Metabolites in mouse macrophages derived from transplanted control long-term hematopoietic stem cells (LC-MS, negative mode)

Long-term hematopoietic stem cells from control donor mice were transplanted into recipient mice. Bone marrow from the recipients was then differentiated into macrophages with M-CSF over five days, and the study protocol describes stimulation with immune complexes for the last six hours of a further day in culture. The cells were extracted in cold methanol, acetonitrile and water for untargeted LC-MS.

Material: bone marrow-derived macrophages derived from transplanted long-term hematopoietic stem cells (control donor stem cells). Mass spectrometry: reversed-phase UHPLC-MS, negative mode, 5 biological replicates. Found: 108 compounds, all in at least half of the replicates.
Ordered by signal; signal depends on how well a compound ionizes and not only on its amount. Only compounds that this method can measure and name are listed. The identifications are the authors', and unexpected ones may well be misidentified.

Rank,Name
1,Palmitic acid
2,Stearic acid
3,Lactic acid
4,Glucose
5,Citric acid
6,IMP
7,FA 18:1
8,FA 16:1
9,Myristic acid
10,UMP
11,Phosphoethanolamine
12,Arachidonic acid
13,Pyruvic acid
14,GMP
15,Decanoic acid
16,N-Acetylneuraminic acid
17,Nonanoic acid
18,Malic acid
19,Uric acid
20,Linoleic acid
21,Glycerol 3-phosphate
22,Pyrophosphate
23,Lauric acid
24,Mannitol or Sorbitol
25,UDP-N-acetylglucosamine
26,Succinic acid
27,Octanoic acid
28,Docosapentaenoic acid
29,FA 14:1
30,CMP
31,Adrenic acid
32,Xanthine
33,Dihomo-gamma-linolenic acid
34,UDP-glucose
35,Cytidine
36,Heptanoic acid
37,ADP
38,Caproic acid
39,CMP-N-acetylneuraminic acid
40,Fumaric acid
41,Cystathionine
42,Ribose
43,Undecanoic acid
44,"Inositol 1,4-bisphosphate or Fructose 1,6-bisphosphate"
45,2-Hydroxyglutaric acid or Citramalic acid
46,Allantoin
47,N-Glycolylneuraminic acid
48,Ribose 1-phosphate
49,Glucose 6-phosphate or Glucose 1-phosphate
50,Glycolic acid
51,2-Phosphoglyceric acid or 3-Phosphoglyceric acid
52,Glucosamine 1-phosphate
53,EPA
54,Valeric acid
55,Biliverdin
56,Propionic acid
57,Inosine
58,"5,6-Dihydrouracil"
59,2-Oxoglutaric acid
60,Uracil
61,Sedoheptulose 1-phosphate or Sedoheptulose 7-phosphate
62,ATP
63,Dehydroascorbic acid
64,Cholesterol sulfate
65,"12,13-DiHOME"
66,Thymine
67,Maltose
68,Ascorbic acid
69,gamma-Glutamylglutamine
70,Erythrose 4-phosphate
71,Butyric acid
72,gamma-Glutamyltaurine
73,alpha-Linolenic acid
74,Adenylosuccinic acid
75,Cysteinesulfinic acid
76,N-Methylethanolamine phosphate
77,"3D-(3,5/4)-Trihydroxycyclohexane-1,2-dione"
78,Arabitol
79,2-Oxoglutaramic acid
80,GDP
81,3-Phosphonooxypyruvic acid
82,Indolepyruvic acid
83,Argininosuccinic acid
84,CDP
85,Glutathione disulfide
86,Selenomethionine
87,gamma-Glutamylcysteine
88,UTP
89,Thymidine
90,Glyceraldehyde 3-phosphate or Dihydroxyacetone phosphate
91,9-HODE
92,NADPH
93,S-Lactoylglutathione
94,NADH
95,Sphinganine 1-phosphate
96,Phosphoenolpyruvic acid
97,ADP-ribose
98,Cysteic acid
99,Oxaloacetic acid
100,Thiocysteine
101,13-OxoODE
102,CTP
103,6-Phosphogluconic acid
104,N-Acetylcitrulline
105,TXB2
106,PRPP
107,Prostaglandin A2
108,Stearidonic acid

Palmitic and stearic acid lead, followed by lactate, glucose and citrate, as expected of cultured macrophages that rely heavily on glycolysis. Nucleotide monophosphates such as IMP, UMP and GMP are also well represented.